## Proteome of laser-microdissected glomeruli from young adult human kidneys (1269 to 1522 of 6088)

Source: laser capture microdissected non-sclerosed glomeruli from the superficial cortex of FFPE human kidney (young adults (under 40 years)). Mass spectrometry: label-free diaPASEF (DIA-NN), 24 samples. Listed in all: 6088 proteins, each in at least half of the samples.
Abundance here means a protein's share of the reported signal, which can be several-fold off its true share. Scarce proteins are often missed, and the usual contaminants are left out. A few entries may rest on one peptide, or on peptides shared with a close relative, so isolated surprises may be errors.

| gene | protein name | share (ppm) |
| --- | --- | --- |
| RPL14 | Large ribosomal subunit protein eL14 | 120 |
| AFM | Afamin | 120 |
| NRP1 | Neuropilin-1 | 120 |
| VPS36 | Vacuolar protein-sorting-associated protein 36 | 120 |
| EIF3E | Eukaryotic translation initiation factor 3 subunit E | 120 |
| DNAJA2 | DnaJ homolog subfamily A member 2 | 120 |
| HNMT | Histamine N-methyltransferase | 120 |
| CYC1 | Cytochrome c1, heme protein, mitochondrial | 120 |
| UQCRH | Cytochrome b-c1 complex subunit 6, mitochondrial | 120 |
| IDH3A | Isocitrate dehydrogenase [NAD] subunit alpha, mitochondrial | 120 |
| HDLBP | Vigilin | 120 |
| MAP2 | Microtubule-associated protein 2 | 120 |
| AIMP1 | Aminoacyl tRNA synthase complex-interacting multifunctional protein 1 | 120 |
| SNX27 | Sorting nexin-27 | 120 |
| PSMD5 | 26S proteasome non-ATPase regulatory subunit 5 | 120 |
| RBM39 | RNA-binding protein 39 | 120 |
| DDB1 | DNA damage-binding protein 1 | 120 |
| FDPS | Farnesyl pyrophosphate synthase | 120 |
| ZNF207 | BUB3-interacting and GLEBS motif-containing protein ZNF207 | 120 |
| AP1B1 | AP-1 complex subunit beta-1 | 120 |
| ARFIP1 | Arfaptin-1 | 120 |
| ENG | Endoglin | 120 |
| UBE2L3 | Ubiquitin-conjugating enzyme E2 L3 | 120 |
| LZIC | Protein LZIC | 120 |
| GM2A | Ganglioside GM2 activator | 120 |
| ASAH1 | Acid ceramidase | 120 |
| GK | Glycerol kinase | 120 |
| AP1G1 | AP-1 complex subunit gamma-1 | 120 |
| PKLR | Pyruvate kinase PKLR | 120 |
| ABLIM2 | Actin-binding LIM protein 2 | 120 |
| RAB18 | Ras-related protein Rab-18 | 120 |
| TSG101 | Tumor susceptibility gene 101 protein | 120 |
| RTRAF | RNA transcription, translation and transport factor protein | 120 |
| SCO1 | Protein SCO1 homolog, mitochondrial | 120 |
| SPCS2 | Signal peptidase complex subunit 2 | 120 |
| SEC24C | Protein transport protein Sec24C | 120 |
| EIF3F | Eukaryotic translation initiation factor 3 subunit F | 120 |
| CTNNB1 | Catenin beta-1 | 120 |
| TMEM43 | Transmembrane protein 43 | 120 |
| HDAC1 | Histone deacetylase 1 | 120 |
| ACOT13 | Acyl-coenzyme A thioesterase 13 | 120 |
| C1S | Complement C1s subcomponent | 120 |
| CTBP1 | C-terminal-binding protein 1 | 120 |
| GFUS | GDP-L-fucose synthase | 120 |
| MTDH | Protein LYRIC | 120 |
| FAHD2A | Oxaloacetate tautomerase FAHD2A, mitochondrial | 120 |
| MYH11 | Myosin-11 | 120 |
| PRPS1 | Ribose-phosphate pyrophosphokinase 1 | 120 |
| CCAR2 | Cell cycle and apoptosis regulator protein 2 | 120 |
| GDA | Guanine deaminase | 120 |
| PAH | Phenylalanine-4-hydroxylase | 120 |
| AIP | AH receptor-interacting protein | 120 |
| GSTM1 | Glutathione S-transferase Mu 1 | 120 |
| SSB | Lupus La protein | 120 |
| IGHV1-18 | Immunoglobulin heavy variable 1-18 | 120 |
| RPL18A | Large ribosomal subunit protein eL20 | 120 |
| SRSF10 | Serine/arginine-rich splicing factor 10 | 120 |
| TPD52 | Tumor protein D52 | 120 |
| ASPH | Aspartyl/asparaginyl beta-hydroxylase | 120 |
| CDC42EP1 | Cdc42 effector protein 1 | 120 |
| NCSTN | Nicastrin | 120 |
| API5 | Apoptosis inhibitor 5 | 120 |
| PRPSAP2 | Phosphoribosyl pyrophosphate synthase-associated protein 2 | 110 |
| MAT2A | S-adenosylmethionine synthase isoform type-2 | 110 |
| LAMA2 | Laminin subunit alpha-2 | 110 |
| TYRO3 | Tyrosine-protein kinase receptor TYRO3 | 110 |
| NARS1 | Asparagine--tRNA ligase, cytoplasmic | 110 |
| U2AF1 | Splicing factor U2AF 35 kDa subunit | 110 |
| BHMT2 | S-methylmethionine--homocysteine S-methyltransferase BHMT2 | 110 |
| DPY30 | Protein dpy-30 homolog | 110 |
| PSMB3 | Proteasome subunit beta type-3 | 110 |
| AP3B1 | AP-3 complex subunit beta-1 | 110 |
| MOGS | Mannosyl-oligosaccharide glucosidase | 110 |
| GPRC5A | Retinoic acid-induced protein 3 | 110 |
| OTUB1 | Ubiquitin thioesterase OTUB1 | 110 |
| STMN1 | Stathmin | 110 |
| S100A10 | Protein S100-A10 | 110 |
| UBE2V2 | Ubiquitin-conjugating enzyme E2 variant 2 | 110 |
| ETFDH | Electron transfer flavoprotein-ubiquinone oxidoreductase, mitochondrial | 110 |
| NQO2 | Ribosyldihydronicotinamide dehydrogenase [quinone] | 110 |
| DCTN3 | Dynactin subunit 3 | 110 |
| EIF3H | Eukaryotic translation initiation factor 3 subunit H | 110 |
| AFAP1L2 | Actin filament-associated protein 1-like 2 | 110 |
| TDRD10 | Tudor domain-containing protein 10 | 110 |
| SUCLA2 | Succinate--CoA ligase [ADP-forming] subunit beta, mitochondrial | 110 |
| GSTK1 | Glutathione S-transferase kappa 1 | 110 |
| SERPINF1 | Pigment epithelium-derived factor | 110 |
| SLC3A2 | Amino acid transporter heavy chain SLC3A2 | 110 |
| PSMA2 | Proteasome subunit alpha type-2 | 110 |
| EIF4A3 | Eukaryotic initiation factor 4A-III | 110 |
| RBM14 | RNA-binding protein 14 | 110 |
| CPNE2 | Copine-2 | 110 |
| PRRC2C | Protein PRRC2C | 110 |
| SRGAP2 | SLIT-ROBO Rho GTPase-activating protein 2 | 110 |
| GBP1 | Guanylate-binding protein 1 | 110 |
| ASL | Argininosuccinate lyase | 110 |
| PLIN3 | Perilipin-3 | 110 |
| PLD3 | 5'-3' exonuclease PLD3 | 110 |
| MAP1LC3B2 | Microtubule-associated protein 1 light chain 3 beta 2 | 110 |
| EIF2S3 | Eukaryotic translation initiation factor 2 subunit 3 | 110 |
| PDGFRB | Platelet-derived growth factor receptor beta | 110 |
| TMED4 | Transmembrane emp24 domain-containing protein 4 | 110 |
| COPE | Coatomer subunit epsilon | 110 |
| SNTB1 | Beta-1-syntrophin | 110 |
| TJP2 | Tight junction protein 2 | 110 |
| HPGD | 15-hydroxyprostaglandin dehydrogenase [NAD(+)] | 110 |
| SNRPA1 | U2 small nuclear ribonucleoprotein A' | 110 |
| ATP5MF | ATP synthase F(0) complex subunit f, mitochondrial | 110 |
| TXNDC12 | Thioredoxin domain-containing protein 12 | 110 |
| MFHAS1 | Malignant fibrous histiocytoma-amplified sequence 1 | 110 |
| SNTA1 | Alpha-1-syntrophin | 110 |
| MYOF | Myoferlin | 110 |
| PSMB9 | Proteasome subunit beta type-9 | 110 |
| UBQLN1 | Ubiquilin-1 | 110 |
| TMA7 | Translation machinery-associated protein 7 | 110 |
| CFL2 | Cofilin-2 | 110 |
| POSTN | Periostin | 110 |
| MT1G | Metallothionein-1G | 110 |
| C1QC | Complement C1q subcomponent subunit C | 110 |
| EPB41L1 | Band 4.1-like protein 1 | 110 |
| SNRPD1 | Small nuclear ribonucleoprotein Sm D1 | 110 |
| HSD17B12 | Very-long-chain 3-oxoacyl-CoA reductase | 110 |
| GGT5 | Glutathione hydrolase 5 proenzyme | 110 |
| C8B | Complement component C8 beta chain | 110 |
| RBP5 | Retinol-binding protein 5 | 110 |
| LONP1 | Lon protease homolog, mitochondrial | 110 |
| GNA13 | Guanine nucleotide-binding protein subunit alpha-13 | 110 |
| TMX1 | Thioredoxin-related transmembrane protein 1 | 110 |
| PSMB8 | Proteasome subunit beta type-8 | 110 |
| LAMTOR4 | Ragulator complex protein LAMTOR4 | 110 |
| PARP1 | Poly [ADP-ribose] polymerase 1 | 110 |
| RANBP1 | Ran-specific GTPase-activating protein | 110 |
| DPP3 | Dipeptidyl peptidase 3 | 110 |
| CD5L | CD5 antigen-like | 110 |
| ANP32B | Acidic leucine-rich nuclear phosphoprotein 32 family member B | 110 |
| CDKN1C | Cyclin-dependent kinase inhibitor 1C | 110 |
| FUBP3 | Far upstream element-binding protein 3 | 110 |
| C7 | Complement component C7 | 110 |
| GMPS | GMP synthase [glutamine-hydrolyzing] | 110 |
| ALDH1A2 | Retinal dehydrogenase 2 | 110 |
| MACF1 | Microtubule-actin cross-linking factor 1, isoforms 1/2/3/4/5 | 110 |
| SCCPDH | Saccharopine dehydrogenase-like oxidoreductase | 110 |
| VTA1 | Vacuolar protein sorting-associated protein VTA1 homolog | 110 |
| CCDC6 | Coiled-coil domain-containing protein 6 | 110 |
| ALDOC | Fructose-bisphosphate aldolase C | 110 |
| PKP4 | Plakophilin-4 | 110 |
| EEA1 | Early endosome antigen 1 | 110 |
| DNPH1 | 5-hydroxymethyl-dUMP N-hydrolase | 110 |
| CPT1A | Carnitine O-palmitoyltransferase 1, liver isoform | 110 |
| HLA-DPA1 | HLA class II histocompatibility antigen, DP alpha 1 chain | 110 |
| PTRHD1 | Putative peptidyl-tRNA hydrolase PTRHD1 | 110 |
| PRPF19 | Pre-mRNA-processing factor 19 | 110 |
| SCRN2 | Secernin-2 | 110 |
| YES1 | Tyrosine-protein kinase Yes | 110 |
| CMPK2 | UMP-CMP kinase 2, mitochondrial | 110 |
| ABI1 | Abl interactor 1 | 110 |
| MYO6 | Unconventional myosin-VI | 110 |
| EIF4G1 | Eukaryotic translation initiation factor 4 gamma 1 | 110 |
| RPL9 | Large ribosomal subunit protein uL6 | 100 |
| AARS1 | Alanine--tRNA ligase, cytoplasmic | 100 |
| NDUFA10 | NADH dehydrogenase [ubiquinone] 1 alpha subcomplex subunit 10, mitochondrial | 100 |
| OCIAD1 | OCIA domain-containing protein 1 | 100 |
| SNCA | Alpha-synuclein | 100 |
| PRMT1 | Protein arginine N-methyltransferase 1 | 100 |
| SH3GL1 | Endophilin-A2 | 100 |
| KLKB1 | Plasma kallikrein | 100 |
| RAI14 | Ankycorbin | 100 |
| PSMD8 | 26S proteasome non-ATPase regulatory subunit 8 | 100 |
| MAP6 | Microtubule-associated protein 6 | 100 |
| AFDN | Afadin | 100 |
| PTMS | Parathymosin | 100 |
| PRKAR2B | cAMP-dependent protein kinase type II-beta regulatory subunit | 100 |
| EIF3I | Eukaryotic translation initiation factor 3 subunit I | 100 |
| NME2 | Nucleoside diphosphate kinase B | 100 |
| BTF3L4 | Transcription factor BTF3 homolog 4 | 100 |
| CHMP2A | Charged multivesicular body protein 2a | 100 |
| PXN | Paxillin | 100 |
| SCRN1 | Secernin-1 | 100 |
| TMEM245 | Transmembrane protein 245 | 100 |
| ANO6 | Anoctamin-6 | 100 |
| RPL28 | Large ribosomal subunit protein eL28 | 100 |
| NUP93 | Nuclear pore complex protein Nup93 | 100 |
| NDUFA8 | NADH dehydrogenase [ubiquinone] 1 alpha subcomplex subunit 8 | 100 |
| TLN2 | Talin-2 | 100 |
| HPCAL1 | Hippocalcin-like protein 1 | 100 |
| PDAP1 | 28 kDa heat- and acid-stable phosphoprotein | 100 |
| POTEF | POTE ankyrin domain family member F | 100 |
| PEA15 | Astrocytic phosphoprotein PEA-15 | 100 |
| FARSB | Phenylalanine--tRNA ligase beta subunit | 100 |
| IMPDH2 | Inosine-5'-monophosphate dehydrogenase 2 | 100 |
| NT5C | 5'(3')-deoxyribonucleotidase, cytosolic type | 100 |
| TNPO1 | Transportin-1 | 100 |
| PLXNB2 | Plexin-B2 | 100 |
| SFXN1 | Sideroflexin-1 | 100 |
| GMPPB | Mannose-1-phosphate guanylyltransferase catalytic subunit beta | 100 |
| SAMM50 | Sorting and assembly machinery component 50 homolog | 100 |
| NDUFB2 | NADH dehydrogenase [ubiquinone] 1 beta subcomplex subunit 2, mitochondrial | 100 |
| GNL1 | Guanine nucleotide-binding protein-like 1 | 100 |
| LAMTOR5 | Ragulator complex protein LAMTOR5 | 100 |
| ACSL1 | Long-chain-fatty-acid--CoA ligase 1 | 100 |
| WDR64 | WD repeat-containing protein 64 | 100 |
| TRA2B | Transformer-2 protein homolog beta | 100 |
| VASN | Vasorin | 100 |
| CORO1C | Coronin-1C | 100 |
| TAP2 | Antigen peptide transporter 2 | 100 |
| THSD7A | Thrombospondin type-1 domain-containing protein 7A | 100 |
| RTN3 | Reticulon-3 | 100 |
| NDUFS5 | NADH dehydrogenase [ubiquinone] iron-sulfur protein 5 | 100 |
| BUB3 | Mitotic checkpoint protein BUB3 | 100 |
| VKORC1 | Vitamin K epoxide reductase complex subunit 1 | 100 |
| TYMP | Thymidine phosphorylase | 100 |
| CNPY2 | Protein canopy homolog 2 | 100 |
| GSDMD | Gasdermin-D | 99 |
| EIF5 | Eukaryotic translation initiation factor 5 | 99 |
| RHOG | Rho-related GTP-binding protein RhoG | 99 |
| SRRT | Serrate RNA effector molecule homolog | 99 |
| BRK1 | Protein BRICK1 | 99 |
| FBP2 | Fructose-1,6-bisphosphatase isozyme 2 | 98 |
| PCK1 | Phosphoenolpyruvate carboxykinase, cytosolic [GTP] | 98 |
| NCK2 | Cytoplasmic protein NCK2 | 98 |
| PARD6G | Partitioning defective 6 homolog gamma | 98 |
| IGSF8 | Immunoglobulin superfamily member 8 | 98 |
| CSNK2A1 | Casein kinase II subunit alpha | 98 |
| MT-ATP6 | ATP synthase F(0) complex subunit a | 98 |
| ESYT2 | Extended synaptotagmin-2 | 98 |
| TMEM30A | Cell cycle control protein 50A | 98 |
| UQCRC2 | Cytochrome b-c1 complex subunit 2, mitochondrial | 98 |
| RHOC | Rho-related GTP-binding protein RhoC | 98 |
| NAMPT | Nicotinamide phosphoribosyltransferase | 98 |
| PDZK1 | Na(+)/H(+) exchange regulatory cofactor NHE-RF3 | 97 |
| RAB5A | Ras-related protein Rab-5A | 97 |
| PIK3CB | Phosphatidylinositol 4,5-bisphosphate 3-kinase catalytic subunit beta isoform | 97 |
| RAB10 | Ras-related protein Rab-10 | 97 |
| RMDN3 | Regulator of microtubule dynamics protein 3 | 97 |
| RALA | Ras-related protein Ral-A | 97 |
| SAE1 | SUMO-activating enzyme subunit 1 | 97 |
| IST1 | IST1 homolog | 97 |
| KARS1 | Lysine--tRNA ligase | 97 |
| PABPN1 | Polyadenylate-binding protein 2 | 97 |
| EIF4A1 | Eukaryotic initiation factor 4A-I | 97 |
| UBA3 | NEDD8-activating enzyme E1 catalytic subunit | 97 |
| ARG1 | Arginase-1 | 96 |
| YAP1 | Transcriptional coactivator YAP1 | 96 |
| UQCRQ | Cytochrome b-c1 complex subunit 8 | 96 |
| SF3B1 | Splicing factor 3B subunit 1 | 96 |
| AFG3L2 | Mitochondrial inner membrane m-AAA protease component AFG3L2 | 96 |
| GPD2 | Glycerol-3-phosphate dehydrogenase, mitochondrial | 96 |
| PAK2 | Serine/threonine-protein kinase PAK 2 | 96 |
| CYBRD1 | Plasma membrane ascorbate-dependent reductase CYBRD1 | 96 |
| LCN2 | Neutrophil gelatinase-associated lipocalin | 96 |
| SH3GLB1 | Endophilin-B1 | 96 |
| AMPD2 | AMP deaminase 2 | 96 |
| PCYT2 | Ethanolamine-phosphate cytidylyltransferase | 96 |
| CAMK2D | Calcium/calmodulin-dependent protein kinase type II subunit delta | 96 |